== Equus caballus RPL3L, ribosomal protein L3-like [ENSECAP00000018221] ==

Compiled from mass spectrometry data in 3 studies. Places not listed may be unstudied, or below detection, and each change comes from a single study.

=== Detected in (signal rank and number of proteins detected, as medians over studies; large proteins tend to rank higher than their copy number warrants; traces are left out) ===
- left ventricle  rank 550 of 4500 (1 study)
- right ventricle  rank 560 of 4600 (1 study)
- right atrium  rank 640 of 4800 (1 study)
- left atrium  rank 1200 of 3100 (3 studies, 520 to 2000)